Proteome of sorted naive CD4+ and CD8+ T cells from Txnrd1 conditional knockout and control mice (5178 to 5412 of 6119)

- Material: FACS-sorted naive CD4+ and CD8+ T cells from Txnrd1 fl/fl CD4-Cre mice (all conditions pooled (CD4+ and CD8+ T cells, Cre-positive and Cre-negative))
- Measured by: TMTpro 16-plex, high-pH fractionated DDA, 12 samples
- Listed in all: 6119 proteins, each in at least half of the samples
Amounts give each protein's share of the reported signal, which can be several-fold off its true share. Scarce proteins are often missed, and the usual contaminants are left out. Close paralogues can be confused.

| symbol | accession | protein | abundance (ppm) |
| --- | --- | --- | --- |
| Thap1 | Q8CHW1 | THAP domain-containing protein 1 | 7 |
| Alkbh8 | Q80Y20 | tRNA (carboxymethyluridine(34)-5-O)-methyltransferase ALKBH8 | 7 |
| Mtm1 | Q9Z2C5 | Myotubularin | 7 |
| Kat2a | Q9JHD2 | Histone acetyltransferase KAT2A | 7 |
| Sqstm1 | Q64337 | Sequestosome-1 | 6.9 |
| Zscan25 | A0A0G2JG70 | Zinc finger and SCAN domain containing 25 | 6.9 |
| Ttk | P35761 | Dual specificity protein kinase TTK | 6.9 |
| Rabepk | Q8VCH5 | Rab9 effector protein with kelch motifs | 6.9 |
| Col6a1 | Q04857 | Collagen alpha-1(VI) chain | 6.9 |
| Ccs | Q9WU84 | Copper chaperone for superoxide dismutase | 6.9 |
| Q5XFZ0 | Q5XFZ0 | UPF0711 protein C18orf21 homolog | 6.9 |
| Ski | Q60698 | Ski oncogene | 6.9 |
| Dennd1b | Q3U1T9 | DENN domain-containing protein 1B | 6.9 |
| Suv39h2 | Q9EQQ0 | Histone-lysine N-methyltransferase SUV39H2 | 6.9 |
| Arl6ip1 | Q9JKW0 | ADP-ribosylation factor-like protein 6-interacting protein 1 | 6.9 |
| Zfp955a | Q80XR7 | Zinc finger protein 422, related sequence 1 | 6.9 |
| Znf629 | Q6A085 | Zinc finger protein 629 | 6.8 |
| Prepl | Q8C167 | Prolyl endopeptidase-like | 6.8 |
| Prmt9 | Q3U3W5 | Protein arginine N-methyltransferase 9 | 6.8 |
| Pet100 | P0DJE0 | Protein PET100 homolog, mitochondrial | 6.8 |
| Tnip1 | Q9WUU8 | TNFAIP3-interacting protein 1 | 6.8 |
| Cpm | Q80V42 | Carboxypeptidase M | 6.8 |
| Adat1 | Q9JHI2 | tRNA-specific adenosine deaminase 1 | 6.8 |
| Arl15 | Q8BGR6 | ADP-ribosylation factor-like protein 15 | 6.8 |
| Slc38a2 | Q8CFE6 | Sodium-coupled neutral amino acid symporter 2 | 6.8 |
| Zbtb2 | Q3V3W4 | Zinc finger and BTB domain containing 2 | 6.8 |
| Med19 | Q8C1S0 | Mediator of RNA polymerase II transcription subunit 19 | 6.8 |
| Slc25a40 | Q8BGP6 | Mitochondrial glutathione transporter SLC25A40 | 6.8 |
| Pctp | Q5SV41 | Phosphatidylcholine transfer protein | 6.8 |
| Stard10 | Q9JMD3 | START domain-containing protein 10 | 6.8 |
| Cog2 | Q921L5 | Conserved oligomeric Golgi complex subunit 2 | 6.8 |
| Vps51 | Q3UVL4 | Vacuolar protein sorting-associated protein 51 homolog | 6.7 |
| Slx4 | Q6P1D7 | Structure-specific endonuclease subunit SLX4 | 6.7 |
| Zdhhc17 | Q80TN5 | Palmitoyltransferase ZDHHC17 | 6.7 |
| Gng12 | Q9DAS9 | Guanine nucleotide-binding protein G(I)/G(S)/G(O) subunit gamma-12 | 6.7 |
| Tnfrsf8 | Q60846 | Tumor necrosis factor receptor superfamily member 8 | 6.7 |
| Slmap | Q3URD3 | Sarcolemmal membrane-associated protein | 6.7 |
| Dcaf5 | Q80T85 | DDB1- and CUL4-associated factor 5 | 6.7 |
| Pde6d | O55057 | Retinal rod rhodopsin-sensitive cGMP 3',5'-cyclic phosphodiesterase subunit delta | 6.7 |
| Clk3 | O35492 | Dual specificity protein kinase CLK3 | 6.7 |
| Ccdc43 | Q9CR29 | Coiled-coil domain-containing protein 43 | 6.7 |
| Psmb5 | O55234 | Proteasome subunit beta type-5 | 6.7 |
| Dhx34 | Q9DBV3 | Probable ATP-dependent RNA helicase DHX34 | 6.7 |
| Lrrc57 | Q9D1G5 | Leucine-rich repeat-containing protein 57 | 6.7 |
| Mppe1 | Q80XL7 | Metallophosphoesterase 1 | 6.7 |
| Snrnp48 | Q9D361 | U11/U12 small nuclear ribonucleoprotein 48 kDa protein | 6.7 |
| Trim65 | Q8BFW4 | E3 ubiquitin-protein ligase TRIM65 | 6.7 |
| Nhlrc3 | Q8CCH2 | NHL repeat-containing protein 3 | 6.7 |
| Rassf1 | Q99MK9 | Ras association domain-containing protein 1 | 6.7 |
| Zdhhc5 | Q8VDZ4 | Palmitoyltransferase ZDHHC5 | 6.6 |
| Iqgap3 | F8VQ29 | IQ motif containing GTPase activating protein 3 | 6.6 |
| Crtc3 | Q91X84 | CREB-regulated transcription coactivator 3 | 6.6 |
| Pdp2 | Q504M2 | [Pyruvate dehydrogenase [acetyl-transferring]]-phosphatase 2, mitochondrial | 6.6 |
| Tyw3 | Q8BSA9 | tRNA wybutosine-synthesizing protein 3 homolog | 6.6 |
| Sephs2 | P97364 | Selenide, water dikinase 2 | 6.6 |
| Dap | Q91XC8 | Death-associated protein 1 | 6.6 |
| Cln6 | Q3U466 | Ceroid-lipofuscinosis, neuronal 6 | 6.6 |
| Rasgrp1 | Q9Z1S3 | RAS guanyl-releasing protein 1 | 6.6 |
| Ptpmt1 | Q66GT5 | Phosphatidylglycerophosphatase and protein-tyrosine phosphatase 1 | 6.6 |
| Ddx19b | Q8R3C7 | RNA helicase | 6.6 |
| Ipo13 | Q8K0C1 | Importin-13 | 6.6 |
| Rrn3 | B2RS91 | RNA polymerase I-specific transcription initiation factor RRN3 | 6.6 |
| Fam193a | Q8CGI1 | Protein FAM193A | 6.6 |
| Ndst1 | Q3UHN9 | Bifunctional heparan sulfate N-deacetylase/N-sulfotransferase 1 | 6.6 |
| Tuba1c | P68373 | Tubulin alpha-1C chain | 6.6 |
| Crk | Q64010 | Adapter molecule crk | 6.6 |
| Haspin | Q9Z0R0 | Serine/threonine-protein kinase haspin | 6.5 |
| Rab6a | P35279 | Ras-related protein Rab-6A | 6.5 |
| Bet1 | O35623 | BET1 homolog | 6.5 |
| Fars2 | Q99M01 | Phenylalanine--tRNA ligase, mitochondrial | 6.5 |
| Arsa | P50428 | Arylsulfatase A | 6.5 |
| Gpbp1 | Q6NXH3 | Vasculin | 6.5 |
| Dipk2a | Q3USZ8 | Divergent protein kinase domain 2A | 6.5 |
| Mzt1 | Q8BUR9 | Mitotic-spindle organizing protein 1 | 6.5 |
| Gtf3c6 | Q9D8P7 | General transcription factor 3C polypeptide 6 | 6.5 |
| Pvr | Q8K094 | Poliovirus receptor | 6.5 |
| Sugp2 | Q8CH09 | SURP and G-patch domain-containing protein 2 | 6.5 |
| Tpmt | O55060 | Thiopurine S-methyltransferase | 6.5 |
| Polrmt | Q8BKF1 | DNA-directed RNA polymerase, mitochondrial | 6.5 |
| Slc4a7 | A0A286YDJ7 | Anion exchange protein | 6.5 |
| Comtd1 | Q8BIG7 | Catechol O-methyltransferase domain-containing protein 1 | 6.5 |
| Ino80b | Q99PT3 | INO80 complex subunit B | 6.5 |
| Zer1 | Q80ZJ6 | Protein zer-1 homolog | 6.5 |
| Yif1b | Q9CX30 | Protein YIF1B | 6.5 |
| Dop1b | Q3UHQ6 | Protein DOP1B | 6.5 |
| Chil3 | O35744 | Chitinase-like protein 3 | 6.5 |
| Tet3 | Q8BG87 | Methylcytosine dioxygenase TET3 | 6.4 |
| Arl2 | Q9D0J4 | ADP-ribosylation factor-like protein 2 | 6.4 |
| Als2cl | Q60I26 | ALS2 C-terminal-like protein | 6.4 |
| Phaf1 | Q922R1 | Phagosome assembly factor 1 | 6.4 |
| Maco1 | Q7TQE6 | Macoilin | 6.4 |
| Acd | Q5EE38 | Adrenocortical dysplasia protein | 6.4 |
| Irf2 | P23906 | Interferon regulatory factor 2 | 6.4 |
| Bard1 | O70445 | BRCA1-associated RING domain protein 1 | 6.4 |
| Foxo3 | Q9WVH4 | Forkhead box protein O3 | 6.4 |
| Pde3b | Q61409 | cGMP-inhibited 3',5'-cyclic phosphodiesterase 3B | 6.4 |
| Rab19 | P35294 | Ras-related protein Rab-19 | 6.4 |
| Fam120c | Q8C3F2 | Constitutive coactivator of PPAR-gamma-like protein 2 | 6.4 |
| Slc30a5 | Q8R4H9 | Proton-coupled zinc antiporter SLC30A5 | 6.4 |
| Slx4ip | Q9D7Y9 | Protein SLX4IP | 6.4 |
| Ung | P97931 | Uracil-DNA glycosylase | 6.4 |
| Ppm1d | Q9QZ67 | Protein phosphatase 1D | 6.3 |
| Q9CRW3 | Q9CRW3 | UPF0538 protein C2orf76 homolog | 6.3 |
| Kiaa0319l | Q8K135 | Dyslexia-associated protein KIAA0319-like protein | 6.3 |
| Wrap53 | Q8VC51 | Telomerase Cajal body protein 1 | 6.3 |
| Swi5 | Q8K3D3 | DNA repair protein SWI5 homolog | 6.3 |
| Polr3f | Q921X6 | DNA-directed RNA polymerase III subunit RPC6 | 6.3 |
| Ddx11 | Q6AXC6 | ATP-dependent DNA helicase DDX11 | 6.3 |
| Hint3 | Q9CPS6 | Adenosine 5'-monophosphoramidase HINT3 | 6.3 |
| Klhl9 | Q6ZPT1 | Kelch-like protein 9 | 6.3 |
| Cybb | Q61093 | NADPH oxidase 2 | 6.3 |
| Nsun6 | Q7TS68 | tRNA (cytosine(72)-C(5))-methyltransferase NSUN6 | 6.3 |
| Pik3ca | P42337 | Phosphatidylinositol 4,5-bisphosphate 3-kinase catalytic subunit alpha isoform | 6.3 |
| Fbxo28 | Q8BIG4 | F-box only protein 28 | 6.3 |
| Nubpl | Q9CWD8 | Iron-sulfur cluster transfer protein NUBPL | 6.3 |
| Tada2b | D3Z4Z0 | Transcriptional adapter | 6.3 |
| Sgf29 | Q9DA08 | SAGA-associated factor 29 | 6.2 |
| Znf48 | Q3US17 | Zinc finger protein 48 | 6.2 |
| Bmp2k | Q91Z96 | BMP-2-inducible protein kinase | 6.2 |
| Wdr11 | Q8K1X1 | WD repeat-containing protein 11 | 6.2 |
| Ptpn18 | Q61152 | Tyrosine-protein phosphatase non-receptor type 18 | 6.2 |
| Klc3 | Q91W40 | Kinesin light chain 3 | 6.2 |
| Rraga/Rragb | Q80X95 | Ras-related GTP-binding protein A | 6.2 |
| Retreg1 | Q8VE91 | Reticulophagy regulator 1 | 6.2 |
| Dxo | O70348 | Decapping and exoribonuclease protein | 6.2 |
| Mrps17 | Q9CQE3 | Small ribosomal subunit protein uS17m | 6.2 |
| Nkiras2 | Q9CR56 | NF-kappa-B inhibitor-interacting Ras-like protein 2 | 6.2 |
| Mrpl49 | Q9CQ40 | Large ribosomal subunit protein mL49 | 6.2 |
| Traf5 | P70191 | TNF receptor-associated factor 5 | 6.2 |
| Smpdl3a | P70158 | Cyclic GMP-AMP phosphodiesterase SMPDL3A | 6.2 |
| Slc7a1 | Q09143 | High affinity cationic amino acid transporter 1 | 6.1 |
| Foxk2 | Q3UCQ1 | Forkhead box protein K2 | 6.1 |
| Traf3ip2 | Q8N7N6 | E3 ubiquitin ligase TRAF3IP2 | 6.1 |
| Cnst | Q8CBC4 | Consortin | 6.1 |
| Pex39 | Q9D727 | Peroxisomal biogenesis factor 39 | 6.1 |
| Khnyn | Q80U38 | Protein KHNYN | 6.1 |
| Ccdc69 | Q3TCJ8 | Coiled-coil domain-containing protein 69 | 6.1 |
| Lsm5 | P62322 | U6 snRNA-associated Sm-like protein LSm5 | 6.1 |
| Arg1 | Q61176 | Arginase-1 | 6 |
| Kcnn4 | O89109 | Intermediate conductance calcium-activated potassium channel protein 4 | 6 |
| Zfp41 | Q02526 | Zinc finger protein 41 | 6 |
| Cdca3 | Q99M54 | Cell division cycle-associated protein 3 | 6 |
| Adissp | Q9D1K7 | Adipose-secreted signaling protein | 6 |
| Mif4gd | Q3UBZ5 | MIF4G domain-containing protein | 6 |
| Acad11 | Q80XL6 | Acyl-CoA dehydrogenase family member 11 | 6 |
| Polr3h | Q9D2C6 | DNA-directed RNA polymerase III subunit RPC8 | 6 |
| Zswim8 | Q3UHH1 | Zinc finger SWIM domain-containing protein 8 | 6 |
| Abcc1 | O35379 | Multidrug resistance-associated protein 1 | 6 |
| Txndc15 | Q6P6J9 | Thioredoxin domain-containing protein 15 | 6 |
| Lrr1 | D3YY91 | Leucine-rich repeat protein 1 | 6 |
| Ccp110 | Q7TSH4 | Centriolar coiled-coil protein of 110 kDa | 6 |
| Slamf1 | Q9QUM4 | Signaling lymphocytic activation molecule | 6 |
| Cmip | Q9D486 | C-Maf-inducing protein | 6 |
| Snx4 | Q91YJ2 | Sorting nexin-4 | 6 |
| Cox20 | Q9D7J4 | Cytochrome c oxidase assembly protein COX20, mitochondrial | 6 |
| Ttc13 | A0A338P6N2 | Tetratricopeptide repeat domain 13 | 6 |
| Fdx2 | Q9CPW2 | Ferredoxin-2, mitochondrial | 5.9 |
| Pip4p2 | Q9CZX7 | Type 2 phosphatidylinositol 4,5-bisphosphate 4-phosphatase | 5.9 |
| R3hdm2 | Q80TM6 | R3H domain-containing protein 2 | 5.9 |
| Ccdc61 | Q3UJV1 | Centrosomal protein CCDC61 | 5.9 |
| Mospd2 | Q9CWP6 | Motile sperm domain-containing protein 2 | 5.9 |
| Bckdhb | Q6P3A8 | 2-oxoisovalerate dehydrogenase subunit beta, mitochondrial | 5.9 |
| Prmt6 | Q6NZB1 | Protein arginine N-methyltransferase 6 | 5.9 |
| Snapc4 | Q8BP86 | snRNA-activating protein complex subunit 4 | 5.9 |
| Gnaq | P21279 | Guanine nucleotide-binding protein G(q) subunit alpha | 5.9 |
| Atp13a3 | Q5XF89 | Polyamine-transporting ATPase 13A3 | 5.9 |
| Mrm3 | Q5ND52 | rRNA methyltransferase 3, mitochondrial | 5.9 |
| Usp38 | Q8BW70 | Ubiquitin carboxyl-terminal hydrolase 38 | 5.9 |
| Pcgf1 | Q8R023 | Polycomb group RING finger protein 1 | 5.9 |
| Zbtb40 | Q6PCS8 | Zinc finger and BTB domain containing 40 | 5.8 |
| Arln | Q99M08 | Sarcoplasmic/endoplasmic reticulum calcium ATPase regulator ARLN | 5.8 |
| Col6a3 | E9PWQ3 | Collagen alpha-3(VI) chain | 5.8 |
| Phc3 | Q8CHP6 | Polyhomeotic-like protein 3 | 5.8 |
| Fancd2 | Q80V62 | Fanconi anemia group D2 protein homolog | 5.8 |
| Ipo8 | Q7TMY7 | Importin-8 | 5.8 |
| Aff3 | P51827 | AF4/FMR2 family member 3 | 5.8 |
| Lnpk | Q7TQ95 | Endoplasmic reticulum junction formation protein lunapark | 5.8 |
| Nagpa | Q8BJ48 | N-acetylglucosamine-1-phosphodiester alpha-N-acetylglucosaminidase | 5.8 |
| Mpeg1 | A1L314 | Macrophage-expressed gene 1 protein | 5.8 |
| Anapc16 | Q9CPV2 | Anaphase-promoting complex subunit 16 | 5.8 |
| Gipc1 | Q9Z0G0 | PDZ domain-containing protein GIPC1 | 5.8 |
| Lrrc14 | Q8VC16 | Leucine-rich repeat-containing protein 14 | 5.8 |
| Pcbp3 | P57722 | Poly(rC)-binding protein 3 | 5.8 |
| Nsun4 | Q9CZ57 | 5-cytosine rRNA methyltransferase NSUN4 | 5.8 |
| Ccdc174 | Q3U155 | Coiled-coil domain-containing protein 174 | 5.7 |
| Ift22 | Q9DAI2 | Intraflagellar transport protein 22 homolog | 5.7 |
| Dapl1 | Q9D757 | Death-associated protein-like 1 | 5.7 |
| Znf771 | Q8BJ90 | Zinc finger protein 771 | 5.7 |
| Znf746 | Q3U133 | Zinc finger protein 746 | 5.7 |
| Gtpbp10 | Q8K013 | GTP-binding protein 10 | 5.7 |
| Wbp4 | Q61048 | WW domain-binding protein 4 | 5.7 |
| Tmem120b | Q3TA38 | Transmembrane protein 120B | 5.7 |
| Cyth2 | P63034 | Cytohesin-2 | 5.7 |
| Hjurp | Q6PG16 | Holliday junction recognition protein | 5.7 |
| Neil3 | Q8K203 | Endonuclease 8-like 3 | 5.7 |
| Eogt | Q8BYW9 | EGF domain-specific O-linked N-acetylglucosamine transferase | 5.7 |
| Mrm1 | Q99J25 | rRNA methyltransferase 1, mitochondrial | 5.6 |
| Rnf115 | Q9D0C1 | E3 ubiquitin-protein ligase RNF115 | 5.6 |
| Nedd9 | O35177 | Enhancer of filamentation 1 | 5.6 |
| Cfl2 | P45591 | Cofilin-2 | 5.6 |
| Nr2c1 | Q505F1 | Nuclear receptor subfamily 2 group C member 1 | 5.6 |
| Pik3c2a | Q61194 | Phosphatidylinositol 4-phosphate 3-kinase C2 domain-containing subunit alpha | 5.6 |
| Pomgnt2 | Q8BW41 | Protein O-linked-mannose beta-1,4-N-acetylglucosaminyltransferase 2 | 5.6 |
| Eapp | Q5BU09 | E2F-associated phosphoprotein | 5.6 |
| Mpg | Q04841 | DNA-3-methyladenine glycosylase | 5.6 |
| Lyst | P97412 | Lysosomal-trafficking regulator | 5.6 |
| Maskbp3 | F6RUI8 | Multiple ankyrin repeats single KH domain binding protein 3 | 5.6 |
| Msmo1 | Q9CRA4 | Methylsterol monooxygenase 1 | 5.6 |
| Cd226 | Q8K4F0 | CD226 antigen | 5.5 |
| Ints15 | Q8BGA7 | Integrator complex subunit 15 | 5.5 |
| Fuca1 | Q99LJ1 | Tissue alpha-L-fucosidase | 5.5 |
| Stam2 | O88811 | Signal transducing adapter molecule 2 | 5.5 |
| Ift27 | Q9D0P8 | Intraflagellar transport protein 27 homolog | 5.5 |
| Deaf1 | Q9Z1T5 | Deformed epidermal autoregulatory factor 1 homolog | 5.5 |
| Ifi208 | Q3V3Q4 | Interferon-activable protein 208 | 5.5 |
| Dph7 | Q9CYU6 | Diphthine methyltransferase | 5.5 |
| Ptpn9 | O35239 | Tyrosine-protein phosphatase non-receptor type 9 | 5.5 |
| Fam168b | Q80XQ8 | Myelin-associated neurite-outgrowth inhibitor | 5.5 |
| Pusl1 | A2ADA5 | tRNA pseudouridine synthase-like 1 | 5.5 |
| Irf4 | Q64287 | Interferon regulatory factor 4 | 5.4 |
| Pgs1 | Q8BHF7 | CDP-diacylglycerol--glycerol-3-phosphate 3-phosphatidyltransferase, mitochondrial | 5.4 |
| Gmnn | O88513 | Geminin | 5.4 |
| Prmt7 | Q922X9 | Protein arginine N-methyltransferase 7 | 5.4 |
| Trappc10 | Q3TLI0 | Trafficking protein particle complex subunit 10 | 5.4 |
| Sell | P18337 | L-selectin | 5.4 |
| Zfp36l2 | P23949 | mRNA decay activator protein ZFP36L2 | 5.4 |
| Ddx60 | G3X9F7 | DExD/H box helicase 60 | 5.4 |
| Aida | Q8C4Q6 | Axin interactor, dorsalization-associated protein | 5.3 |
| Borcs7 | Q9CRC6 | BLOC-1-related complex subunit 7 | 5.3 |
| Tgm2 | P21981 | Protein-glutamine gamma-glutamyltransferase 2 | 5.3 |
| Ptrhd1 | D3Z4S3 | Putative peptidyl-tRNA hydrolase PTRHD1 | 5.3 |
| Fuom | Q8R2K1 | Fucose mutarotase | 5.3 |
| Tox | Q66JW3 | Thymocyte selection-associated high mobility group box protein TOX | 5.3 |
| Ier3ip1 | Q9CR20 | Immediate early response 3-interacting protein 1 | 5.3 |
| Stk11ip | Q3TAA7 | Serine/threonine-protein kinase 11-interacting protein | 5.3 |